NADH dehydrogenase [ubiquinone] 1 beta subcomplex subunit 5, mitochondrial (NDUFB5) in Macaca mulatta

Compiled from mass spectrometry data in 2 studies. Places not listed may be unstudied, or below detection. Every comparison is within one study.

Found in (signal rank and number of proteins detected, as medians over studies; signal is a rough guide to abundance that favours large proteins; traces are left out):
* frontal pole	#530 of 6000 (1 study)
* supramarginal gyrus	#630 of 6200 (1 study)
* hypothalamus	#740 of 6100 (1 study)
* skeletal muscle	#500 of 2000 (1 study)
* superior temporal gyrus	#930 of 6000 (1 study)
* kidney	#1100 of 5900 (1 study)
* dorsolateral prefrontal cortex	#540 of 1100 (1 study)
* primary visual cortex	#570 of 1200 (1 study)
* hippocampus	#1200 of 5800 (1 study)
* pituitary gland	#1600 of 7200 (1 study)
* adrenal gland	#1700 of 7100 (1 study)
* liver	#1400 of 4900 (1 study)
* pancreas	#1600 of 5300 (1 study)
* entorhinal cortex	#820 of 1300 (1 study)
* thymus	#2100 of 6800 (1 study)
* spleen	#2100 of 6400 (1 study)
* stomach	#2300 of 6600 (1 study)
* carotid artery	#2400 of 4500 (1 study)
* cecum	#3200 of 6500 (1 study)
* thyroid gland	#2800 of 5000 (1 study)